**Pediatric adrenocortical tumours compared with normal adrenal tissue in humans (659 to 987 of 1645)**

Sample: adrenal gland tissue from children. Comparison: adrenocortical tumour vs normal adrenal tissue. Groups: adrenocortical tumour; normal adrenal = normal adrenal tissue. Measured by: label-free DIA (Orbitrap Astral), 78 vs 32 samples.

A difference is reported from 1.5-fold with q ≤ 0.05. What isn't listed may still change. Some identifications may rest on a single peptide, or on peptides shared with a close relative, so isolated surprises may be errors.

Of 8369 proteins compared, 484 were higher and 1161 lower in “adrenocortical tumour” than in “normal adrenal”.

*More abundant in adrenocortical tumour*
Replication factor C subunit 5 (RFC5)	1.6-fold, q=2e-08
Polyadenylate-binding protein 4 (PABPC4)	1.6-fold, q=5e-08
Nuclear ubiquitous casein and cyclin-dependent kinase substrate 1 (NUCKS1)	1.6-fold, q=0.001
Dolichol-phosphate mannosyltransferase subunit 3 (DPM3)	1.6-fold, q=8e-07
Store-operated calcium entry-associated regulatory factor (SARAF)	1.6-fold, q=0.01
Inhibitor of nuclear factor kappa-B kinase-interacting protein (IKBIP)	1.6-fold, q=0.003
GTP-binding protein 8 (GTPBP8)	1.6-fold, q=3e-05
Mitochondrial glutamate carrier 1 (SLC25A22)	1.6-fold, q=4e-06
Ankyrin repeat and SOCS box protein 6 (ASB6)	1.6-fold, q=0.0008
DNA polymerase delta catalytic subunit (POLD1)	1.6-fold, q=8e-06
Tetratricopeptide repeat protein 1 (TTC1)	1.6-fold, q=6e-09
Prolyl 3-hydroxylase OGFOD1 (OGFOD1)	1.6-fold, q=0.02
Platelet-activating factor acetylhydrolase IB subunit alpha1 (PAFAH1B3)	1.6-fold, q=2e-10
Vesicle-associated membrane protein-associated protein B/C (VAPB)	1.6-fold, q=8e-07
Serine/threonine-protein kinase PAK 4 (PAK4)	1.6-fold, q=7e-08
TELO2-interacting protein 1 homolog (TTI1)	1.6-fold, q=5e-08
Prenylcysteine oxidase 1-like (PCYOX1L)	1.6-fold, q=5e-05
[Pyruvate dehydrogenase (acetyl-transferring)] kinase isozyme 1, mitochondrial (PDK1)	1.6-fold, q=0.0002
Glycine--tRNA ligase (GARS1)	1.6-fold, q=3e-06
BOS complex subunit NOMO1 (NOMO1)	1.6-fold, q=9e-08
Proteasome activator complex subunit 3 (PSME3)	1.6-fold, q=3e-13
BRCA2 and CDKN1A-interacting protein (BCCIP)	1.6-fold, q=1e-07
BSD domain-containing protein 1 (BSDC1)	1.6-fold, q=1e-05
Serine/threonine-protein kinase 11-interacting protein (STK11IP)	1.6-fold, q=2e-10
ADP-ribosylation factor-like protein 2-binding protein (ARL2BP)	1.6-fold, q=8e-09
AP-5 complex subunit sigma-1 (AP5S1)	1.6-fold, q=9e-12
Mitochondrial import receptor subunit TOM40B (TOMM40L)	1.6-fold, q=4e-06
Low density lipoprotein receptor adapter protein 1 (LDLRAP1)	1.6-fold, q=4e-06
Nucleotide exchange factor SIL1 (SIL1)	1.6-fold, q=5e-05
FMR1-interacting protein NUFIP2 (NUFIP2)	1.6-fold, q=3e-12
1-acyl-sn-glycerol-3-phosphate acyltransferase delta (AGPAT4)	1.6-fold, q=0.02
Stress-70 protein, mitochondrial (HSPA9)	1.6-fold, q=9e-05
GrpE protein homolog 1, mitochondrial (GRPEL1)	1.6-fold, q=7e-07
Histone acetyltransferase type B catalytic subunit (HAT1)	1.6-fold, q=1e-05
GSK3B-interacting protein (GSKIP)	1.6-fold, q=3e-06
Calcium uptake protein 1, mitochondrial (MICU1)	1.6-fold, q=0.005
Acetyl-CoA carboxylase 1 (ACACA)	1.6-fold, q=9e-07
Conserved oligomeric Golgi complex subunit 2 (COG2)	1.6-fold, q=2e-06
Transmembrane protein 132A (TMEM132A)	1.6-fold, q=0.003
Torsin-1B (TOR1B)	1.6-fold, q=2e-06
N-acetylglucosamine-6-sulfatase (GNS)	1.6-fold, q=3e-06
ATR-interacting protein (ATRIP)	1.6-fold, q=0.04
AP-5 complex subunit zeta-1 (AP5Z1)	1.6-fold, q=3e-08
Isocitrate dehydrogenase [NADP] cytoplasmic (IDH1)	1.6-fold, q=0.001
Survival of motor neuron-related-splicing factor 30 (SMNDC1)	1.6-fold, q=0.0001
Nicastrin (NCSTN)	1.6-fold, q=6e-11
Ras-related protein Rab-18 (RAB18)	1.6-fold, q=2e-05
SUZ RNA-binding domain-containing (SZRD1)	1.6-fold, q=2e-10
TELO2-interacting protein 2 (TTI2)	1.6-fold, q=2e-06
Transmembrane protein 33 (TMEM33)	1.6-fold, q=4e-05
Large ribosomal subunit protein mL46 (MRPL46)	1.6-fold, q=3e-06
Ubiquitin-associated protein 2 (UBAP2)	1.6-fold, q=2e-06
Probable ATP-dependent RNA helicase DDX47 (DDX47)	1.6-fold, q=7e-09
Cytoskeleton-associated protein 4 (CKAP4)	1.6-fold, q=2e-05
Replication factor C subunit 4 (RFC4)	1.6-fold, q=3e-07
Unconventional myosin-XV (MYO15A)	1.5-fold, q=0.004
Serine/threonine-protein kinase ULK1 (ULK1)	1.5-fold, q=3e-05
LETM1 domain-containing protein 1 (LETMD1)	1.5-fold, q=0.003
Nardilysin (NRDC)	1.5-fold, q=3e-07
Tubulin-specific chaperone A (TBCA)	1.5-fold, q=2e-09
Hormone-sensitive lipase (LIPE)	1.5-fold, q=0.02
DDB1- and CUL4-associated factor 10 (DCAF10)	1.5-fold, q=7e-08
Rap1 GTPase-activating protein 1 (RAP1GAP)	1.5-fold, q=0.0007
Cartilage-associated protein (CRTAP)	1.5-fold, q=0.0003
GPI-anchor transamidase component GPAA1 (GPAA1)	1.5-fold, q=3e-09
Ubiquitin carboxyl-terminal hydrolase 11 (USP11)	1.5-fold, q=4e-06
HEAT repeat-containing protein 3 (HEATR3)	1.5-fold, q=3e-08
MMS19 nucleotide excision repair protein homolog (MMS19)	1.5-fold, q=2e-11
RNA-binding protein 24 (RBM24)	1.5-fold, q=0.02
Excitatory amino acid transporter 1 (SLC1A3)	1.5-fold, q=0.03
Transmembrane emp24 domain-containing protein 5 (TMED5)	1.5-fold, q=6e-06
Autophagy-related protein 9A (ATG9A)	1.5-fold, q=2e-07
Chloride channel protein 2 (CLCN2)	1.5-fold, q=0.009
Carnosine N-methyltransferase (CARNMT1)	1.5-fold, q=3e-07
Melanoma-associated antigen D2 (MAGED2)	1.5-fold, q=0.0006
Testis-expressed protein 264 (TEX264)	1.5-fold, q=1e-07
Piezo-type mechanosensitive ion channel component 2 (PIEZO2)	1.5-fold, q=0.006
N-alpha-acetyltransferase 50 (NAA50)	1.5-fold, q=1e-11
Endoplasmic reticulum-Golgi intermediate compartment protein 1 (ERGIC1)	1.5-fold, q=0.0005
Serine/threonine-protein kinase WNK3 (WNK3)	1.5-fold, q=0.02
WD repeat-containing protein 41 (WDR41)	1.5-fold, q=2e-06
Golgin subfamily A member 1 (GOLGA1)	1.5-fold, q=3e-09
Methionine--tRNA ligase, cytoplasmic (MARS1)	1.5-fold, q=8e-10
Tripartite motif-containing protein 16 (TRIM16)	1.5-fold, q=4e-05
Exportin-T (XPOT)	1.5-fold, q=9e-06
Prolyl 3-hydroxylase 1 (P3H1)	1.5-fold, q=0.0006
Oxygen-dependent coproporphyrinogen-III oxidase, mitochondrial (CPOX)	1.5-fold, q=2e-05
Mitochondrial-processing peptidase subunit beta (PMPCB)	1.5-fold, q=7e-07
Protein arginine N-methyltransferase 2 (PRMT2)	1.5-fold, q=0.0009
MRG/MORF4L-binding protein (MRGBP)	1.5-fold, q=3e-05
Mitoguardin 2 (MIGA2)	1.5-fold, q=0.0007
Endoplasmic reticulum lectin 1 (ERLEC1)	1.5-fold, q=8e-08
SH3 and PX domain-containing protein 2B (SH3PXD2B)	1.5-fold, q=0.0003
Pyruvate dehydrogenase protein X component, mitochondrial (PDHX)	1.5-fold, q=2e-05
Methylenetetrahydrofolate reductase (NADPH) (MTHFR)	1.5-fold, q=0.001
E3 ubiquitin-protein ligase TRIM32 (TRIM32)	1.5-fold, q=2e-05
Kinesin light chain 2 (KLC2)	1.5-fold, q=2e-08
Citrate synthase, mitochondrial (CS)	1.5-fold, q=4e-05
SR-related and CTD-associated factor 4 (SCAF4)	1.5-fold, q=0.002
Peroxisomal multifunctional enzyme type 2 (HSD17B4)	1.5-fold, q=0.005
STARD3 N-terminal-like protein (STARD3NL)	1.5-fold, q=1e-07
Ribonucleoside-diphosphate reductase large subunit (RRM1)	1.5-fold, q=1e-05
Eukaryotic translation initiation factor 2-alpha kinase 3 (EIF2AK3)	1.5-fold, q=0.003
NHL repeat-containing protein 3 (NHLRC3)	1.5-fold, q=2e-05
Uncharacterized protein C6orf136 (C6orf136)	1.5-fold, q=0.03
Dr1-associated corepressor (DRAP1)	1.5-fold, q=0.005
Double-stranded RNA-binding protein Staufen homolog 2 (STAU2)	1.5-fold, q=9e-08
Proline-rich protein 12 (PRR12)	1.5-fold, q=0.0001
Ubiquitin carboxyl-terminal hydrolase 10 (USP10)	1.5-fold, q=1e-12
Proteasome assembly chaperone 1 (PSMG1)	1.5-fold, q=3e-06
Transcription initiation factor IIE subunit beta (GTF2E2)	1.5-fold, q=0.0004
BOS complex subunit NCLN (NCLN)	1.5-fold, q=9e-07
Uridine 5'-monophosphate synthase (UMPS)	1.5-fold, q=2e-09
Peroxisomal bifunctional enzyme (EHHADH)	1.5-fold, q=0.04
Polyribonucleotide nucleotidyltransferase 1, mitochondrial (PNPT1)	1.5-fold, q=3e-05
mRNA-decapping enzyme 1B (DCP1B)	1.5-fold, q=3e-12
Endoplasmic reticulum resident protein 44 (ERP44)	1.5-fold, q=2e-06
Phosphatidylinositol 5-phosphate 4-kinase type-2 gamma (PIP4K2C)	1.5-fold, q=2e-06
Ras-related protein Rab-28 (RAB28)	1.5-fold, q=2e-07
Protein OS-9 (OS9)	1.5-fold, q=4e-06
Malate dehydrogenase, mitochondrial (MDH2)	1.5-fold, q=0.0002
Unconventional myosin-IXb (MYO9B)	1.5-fold, q=1e-08
Dolichol kinase (DOLK)	1.5-fold, q=7e-06
Heat shock protein HSP 90-beta (HSP90AB1)	1.5-fold, q=2e-10
Nondiscriminating glutamyl-tRNA synthetase EARS2, mitochondrial (EARS2)	1.5-fold, q=0.0002
L-lactate dehydrogenase B chain (LDHB)	1.5-fold, q=6e-06
Galectin-related protein (LGALSL)	1.5-fold, q=0.004
Phosphomannomutase 2 (PMM2)	1.5-fold, q=2e-05
BLOC-2 complex member HPS6 (HPS6)	1.5-fold, q=3e-10
Signal peptide peptidase (HM13)	1.5-fold, q=0.0006
Receptor-type tyrosine-protein phosphatase delta (PTPRD)	1.5-fold, q=0.01
SCY1-like protein 2 (SCYL2)	1.5-fold, q=2e-07
Endoplasmic reticulum transmembrane helix translocase (ATP13A1)	1.5-fold, q=1e-11
D-aminoacyl-tRNA deacylase 1 (DTD1)	1.5-fold, q=8e-05
Thymidylate kinase (DTYMK)	1.5-fold, q=1e-07
Protein FAM135A (FAM135A)	1.5-fold, q=0.002
Peroxisomal membrane protein PEX14 (PEX14)	1.5-fold, q=3e-06
Methyltransferase HEMK2 (HEMK2)	1.5-fold, q=0.0001
Protocadherin alpha-9 (PCDHA9)	1.5-fold, q=0.01
Proliferating cell nuclear antigen (PCNA)	1.5-fold, q=4e-06
Apolipoprotein E (APOE)	1.5-fold, q=0.01
Nucleic acid dioxygenase ALKBH1 (ALKBH1)	1.5-fold, q=0.04
Arf-GAP with GTPase, ANK repeat and PH domain-containing protein 1 (AGAP1)	1.5-fold, q=2e-05
Serine/threonine-protein kinase PAK 1 (PAK1)	1.5-fold, q=0.0002
Proenkephalin-A (PENK)	1.5-fold, q=0.02
Leucine--tRNA ligase, mitochondrial (LARS2)	1.5-fold, q=5e-07
U7 snRNA-associated Sm-like protein LSm11 (LSM11)	1.5-fold, q=0.03
Iron-sulfur cluster assembly enzyme ISCU (ISCU)	1.5-fold, q=0.0001
SPRY domain-containing protein 4 (SPRYD4)	1.5-fold, q=0.0002
(Lyso)-N-acylphosphatidylethanolamine lipase (ABHD4)	1.5-fold, q=0.002
eIF5-mimic protein 1 (BZW2)	1.5-fold, q=6e-08
Vesicle transport protein GOT1B (GOLT1B)	1.5-fold, q=0.01
Ethanolamine-phosphate cytidylyltransferase (PCYT2)	1.5-fold, q=0.008
Up-regulator of cell proliferation (URGCP)	1.5-fold, q=8e-06
Armadillo repeat-containing X-linked protein 1 (ARMCX1)	1.5-fold, q=0.004

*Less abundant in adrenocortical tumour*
Laminin subunit alpha-2 (LAMA2)	2.5-fold, q=0.0004
Limbic system-associated membrane protein (LSAMP)	2.5-fold, q=1e-08
SAM and SH3 domain-containing protein 1 (SASH1)	2.5-fold, q=3e-07
Moesin (MSN)	2.5-fold, q=2e-15
CCN family member 2 (CCN2)	2.5-fold, q=3e-05
Apolipoprotein M (APOM)	2.5-fold, q=1e-07
Tight junction protein 2 (TJP2)	2.5-fold, q=3e-11
Splicing regulator ARVCF (ARVCF)	2.5-fold, q=7e-12
Protein 4.1 (EPB41)	2.5-fold, q=1e-11
1-phosphatidylinositol 4,5-bisphosphate phosphodiesterase delta-1 (PLCD1)	2.5-fold, q=5e-13
Complement component C7 (C7)	2.5-fold, q=2e-08
Nuclear receptor subfamily 4immunitygroup A member 1 (NR4A1)	2.5-fold, q=0.0001
Nidogen-1 (NID1)	2.5-fold, q=3e-09
Septin-4 (SEPTIN4)	2.5-fold, q=1e-06
Apolipoprotein A-I (APOA1)	2.4-fold, q=4e-08
Scaffold protein ILK (ILK)	2.4-fold, q=2e-17
Inactive tyrosine-protein kinase 7 (PTK7)	2.4-fold, q=4e-06
Cyclin-T2 (CCNT2)	2.4-fold, q=9e-05
Epidermal growth factor-like protein 7 (EGFL7)	2.4-fold, q=4e-06
Catalase (CAT)	2.4-fold, q=4e-13
Pigment epithelium-derived factor (SERPINF1)	2.4-fold, q=6e-09
Ras-related and estrogen-regulated growth inhibitor (RERG)	2.4-fold, q=1e-09
Complement component C6 (C6)	2.4-fold, q=2e-08
ProSAAS (PCSK1N)	2.4-fold, q=7e-05
Mannan-binding lectin serine protease 2 (MASP2)	2.4-fold, q=1e-05
Interferon-induced transmembrane protein 3 (IFITM3)	2.4-fold, q=3e-10
Metalloreductase STEAP4 (STEAP4)	2.4-fold, q=4e-07
Cystatin-M (CST6)	2.4-fold, q=9e-05
Plasminogen (PLG)	2.4-fold, q=2e-07
Tyrosine-protein kinase receptor UFO (AXL)	2.4-fold, q=3e-08
EF-hand domain-containing protein D1 (EFHD1)	2.4-fold, q=8e-11
Lipoma-preferred partner (LPP)	2.4-fold, q=5e-15
Alpha-synuclein (SNCA)	2.4-fold, q=9e-07
von Willebrand factor (VWF)	2.4-fold, q=1e-07
Stabilin-1 (STAB1)	2.4-fold, q=2e-09
Myosin-10 (MYH10)	2.4-fold, q=5e-13
Ras-associated and pleckstrin homology domains-containing protein 1 (RAPH1)	2.4-fold, q=3e-14
Antithrombin-III (SERPINC1)	2.4-fold, q=6e-10
Perilipin-4 (PLIN4)	2.4-fold, q=0.002
Sarcospan (SSPN)	2.4-fold, q=0.0002
Complement C5 (C5)	2.4-fold, q=1e-08
Complement C3 (C3)	2.4-fold, q=8e-11
GRB2-associated-binding protein 1 (GAB1)	2.4-fold, q=4e-12
Complement factor H-related protein 2 (CFHR2/CFHR1)	2.4-fold, q=4e-06
Protein S100-A9 (S100A9)	2.4-fold, q=0.0005
Arylacetamide deacetylase (AADAC)	2.4-fold, q=0.003
Collagen alpha-1(V) chain (COL5A1)	2.4-fold, q=6e-07
Hemoglobin subunit theta-1 (HBQ1)	2.3-fold, q=5e-06
Immunoglobulin heavy variable 3-72 (IGHV3-72)	2.3-fold, q=1e-06
Tropomyosin beta chain (TPM2)	2.3-fold, q=8e-13
Cytochrome P450 4X1 (CYP4X1)	2.3-fold, q=0.0001
Beta-adducin (ADD2)	2.3-fold, q=4e-11
Reticulocalbin-3 (RCN3)	2.3-fold, q=3e-08
Hepatocyte growth factor-like protein (MST1)	2.3-fold, q=5e-07
Ribose-phosphate pyrophosphokinase 2 (PRPS2)	2.3-fold, q=0.001
Scavenger receptor class F member 2 (SCARF2)	2.3-fold, q=1e-08
Prothrombin (F2)	2.3-fold, q=1e-06
Cadherin-11 (CDH11)	2.3-fold, q=7e-08
Laminin subunit gamma-3 (LAMC3)	2.3-fold, q=0.003
Resistin (RETN)	2.3-fold, q=0.003
Arginase-1 (ARG1)	2.3-fold, q=0.0003
Choline transporter-like protein 1 (SLC44A1)	2.3-fold, q=3e-09
Fibronectin (FN1)	2.3-fold, q=2e-09
Ras suppressor protein 1 (RSU1)	2.3-fold, q=1e-17
Tetraspanin-9 (TSPAN9)	2.3-fold, q=1e-10
Complement factor B (CFB)	2.3-fold, q=4e-08
Early growth response protein 1 (EGR1)	2.3-fold, q=0.01
Serine/threonine-protein kinase DCLK1 (DCLK1)	2.3-fold, q=0.0002
Neurocalcin-delta (NCALD)	2.3-fold, q=1e-06
Tubulointerstitial nephritis antigen-like (TINAGL1)	2.3-fold, q=0.0001
Alpha-actinin-1 (ACTN1)	2.3-fold, q=7e-14
Platelet glycoprotein V (GP5)	2.3-fold, q=0.001
Guanylate cyclase soluble subunit beta-1 (GUCY1B1)	2.3-fold, q=9e-11
Dual specificity mitogen-activated protein kinase kinase 5 (MAP2K5)	2.3-fold, q=0.0004
Junctophilin-2 (JPH2)	2.3-fold, q=6e-05
Collectin-12 (COLEC12)	2.3-fold, q=9e-05
ADAMTS-like protein 4 (ADAMTSL4)	2.3-fold, q=3e-07
Neurofascin (NFASC)	2.3-fold, q=1e-09
Beta-sarcoglycan (SGCB)	2.3-fold, q=5e-08
Calcium/calmodulin-dependent protein kinase type 1 (CAMK1)	2.3-fold, q=0.0002
Cartilage acidic protein 1 (CRTAC1)	2.3-fold, q=6e-08
Insulin-like growth factor-binding protein complex acid labile subunit (IGFALS)	2.3-fold, q=6e-07
Hephaestin (HEPH)	2.3-fold, q=4e-06
Carboxypeptidase B2 (CPB2)	2.3-fold, q=2e-08
Alpha-2-macroglobulin (A2M)	2.3-fold, q=5e-11
Dihydropyrimidinase-related protein 3 (DPYSL3)	2.3-fold, q=2e-06
Tubulin alpha-8 chain (TUBA8)	2.3-fold, q=1e-05
Haptoglobin-related protein (HPR)	2.3-fold, q=7e-07
Immunoglobulin heavy constant delta (IGHD)	2.3-fold, q=0.004
Laminin subunit gamma-1 (LAMC1)	2.3-fold, q=9e-08
Dystroglycan 1 (DAG1)	2.3-fold, q=3e-14
Alpha-2-HS-glycoprotein (AHSG)	2.2-fold, q=5e-06
Complement C4-B (C4B)	2.2-fold, q=4e-05
Myeloid cell nuclear differentiation antigen (MNDA)	2.2-fold, q=1e-05
Neogenin (NEO1)	2.2-fold, q=1e-07
Unconventional myosin-Id (MYO1D)	2.2-fold, q=7e-10
Desmin (DES)	2.2-fold, q=0.0002
[F-actin]-monooxygenase MICAL2 (MICAL2)	2.2-fold, q=5e-11
Succinyl-CoA:glutarate CoA-transferase (SUGCT)	2.2-fold, q=1e-07
Eosinophil cationic protein (RNASE3)	2.2-fold, q=0.002
P-selectin (SELP)	2.2-fold, q=0.004
Core histone macro-H2A.2 (MACROH2A2)	2.2-fold, q=4e-05
Solute carrier family 2, facilitated glucose transporter member 1 (SLC2A1)	2.2-fold, q=4e-07
Ectonucleoside triphosphate diphosphohydrolase 1 (ENTPD1)	2.2-fold, q=4e-10
Glycogen phosphorylase, liver form (PYGL)	2.2-fold, q=2e-10
Nesprin-3 (SYNE3)	2.2-fold, q=0.0001
Dachshund homolog 1 (DACH1)	2.2-fold, q=7e-05
Aldo-keto reductase family 1 member C2 (AKR1C2)	2.2-fold, q=0.0008
Flavin reductase (NADPH) (BLVRB)	2.2-fold, q=2e-11
Inter-alpha-trypsin inhibitor heavy chain H5 (ITIH5)	2.2-fold, q=5e-05
Complement component C8 gamma chain (C8G)	2.2-fold, q=8e-09
Nicotinate phosphoribosyltransferase (NAPRT)	2.2-fold, q=3e-05
Proteoglycan 4 (PRG4)	2.2-fold, q=0.001
Thyroid receptor-interacting protein 6 (TRIP6)	2.2-fold, q=9e-11
Cytochrome c oxidase subunit 7A1, mitochondrial (COX7A1)	2.2-fold, q=4e-05
Integrin alpha-7 (ITGA7)	2.2-fold, q=6e-06
Pleckstrin homology domain-containing family A member 4 (PLEKHA4)	2.2-fold, q=6e-06
Immunoglobulin lambda variable 3-19 (IGLV3-19)	2.2-fold, q=9e-07
NADH dehydrogenase [ubiquinone] 1 beta subcomplex subunit 7 (NDUFB7)	2.2-fold, q=2e-05
Nck-associated protein 5 (NCKAP5)	2.2-fold, q=4e-07
CCN family member 3 (CCN3)	2.2-fold, q=0.001
Kallistatin (SERPINA4)	2.2-fold, q=5e-09
Protein lifeguard 3 (TMBIM1)	2.2-fold, q=2e-10
Immunoglobulin heavy variable 3-49 (IGHV3-49)	2.2-fold, q=6e-06
Apolipoprotein L1 (APOL1)	2.2-fold, q=2e-05
Partitioning defective 3 homolog B (PARD3B)	2.2-fold, q=7e-09
Ras-related protein Rab-34 (RAB34)	2.2-fold, q=1e-07
Selenoprotein M (SELENOM)	2.2-fold, q=5e-08
Creatine kinase B-type (CKB)	2.2-fold, q=0.004
Tissue-type plasminogen activator (PLAT)	2.2-fold, q=0.0007
Scavenger receptor cysteine-rich type 1 protein M130 (CD163)	2.2-fold, q=3e-05
Phospholipid phosphatase 3 (PLPP3)	2.2-fold, q=1e-12
Wolframin (WFS1)	2.2-fold, q=1e-06
Immunoglobulin lambda variable 3-9 (IGLV3-9)	2.2-fold, q=4e-07
Matrix remodeling-associated protein 8 (MXRA8)	2.2-fold, q=1e-06
Guanine nucleotide-binding protein G(I)/G(S)/G(O) subunit gamma-7 (GNG7)	2.2-fold, q=6e-05
Adiponectin (ADIPOQ)	2.1-fold, q=2e-06
Endothelial protein C receptor (PROCR)	2.1-fold, q=5e-05
Calcyphosin (CAPS)	2.1-fold, q=2e-05
Talin-2 (TLN2)	2.1-fold, q=2e-07
Phosphatidylcholine-sterol acyltransferase (LCAT)	2.1-fold, q=5e-10
Septin-11 (SEPTIN11)	2.1-fold, q=2e-20
Complement C2 (C2)	2.1-fold, q=7e-12
Rho GTPase-activating protein SYDE1 (SYDE1)	2.1-fold, q=5e-12
Metalloproteinase inhibitor 3 (TIMP3)	2.1-fold, q=2e-05
Lambda-crystallin homolog (CRYL1)	2.1-fold, q=7e-10
Selenoprotein P (SELENOP)	2.1-fold, q=7e-07
Intercellular adhesion molecule 1 (ICAM1)	2.1-fold, q=2e-06
Dihydropyrimidine dehydrogenase [NADP(+)] (DPYD)	2.1-fold, q=3e-07
Neutrophil collagenase (MMP8)	2.1-fold, q=0.004
Calpain-5 (CAPN5)	2.1-fold, q=3e-08
Furin (FURIN)	2.1-fold, q=3e-07
Disheveled-associated activator of morphogenesis 2 (DAAM2)	2.1-fold, q=5e-08
Vinculin (VCL)	2.1-fold, q=7e-14
Ubiquitin domain-containing protein 2 (UBTD2)	2.1-fold, q=2e-10
Pleckstrin homology-like domain family B member 1 (PHLDB1)	2.1-fold, q=2e-09
Creatine kinase M-type (CKM)	2.1-fold, q=0.04
Cytochrome P450 7B1 (CYP7B1)	2.1-fold, q=1e-05
Four and a half LIM domains protein 3 (FHL3)	2.1-fold, q=2e-09
KN motif and ankyrin repeat domain-containing protein 1 (KANK1)	2.1-fold, q=2e-13
Haptoglobin (HP)	2.1-fold, q=0.002
Receptor-type tyrosine-protein phosphatase S (PTPRS)	2.1-fold, q=1e-12
Plasma protease C1 inhibitor (SERPING1)	2.1-fold, q=3e-08
Inositol polyphosphate 4-phosphatase type II (INPP4B)	2.1-fold, q=9e-07
Oxysterol-binding protein-related protein 5 (OSBPL5)	2.1-fold, q=5e-09
1-phosphatidylinositol 4,5-bisphosphate phosphodiesterase beta-3 (PLCB3)	2.1-fold, q=2e-13
Protein S100-A8 (S100A8)	2.1-fold, q=0.003
Nidogen-2 (NID2)	2.1-fold, q=9e-07
Activin receptor type-1B (ACVR1B)	2.1-fold, q=0.01
Septin-8 (SEPTIN8)	2.1-fold, q=2e-08
Multimerin-1 (MMRN1)	2.1-fold, q=9e-06
Complement C4-A (C4A)	2.1-fold, q=3e-08
BTB/POZ domain-containing protein KCTD14 (KCTD14)	2.1-fold, q=0.0007
Prostaglandin-H2 D-isomerase (PTGDS)	2.1-fold, q=0.0002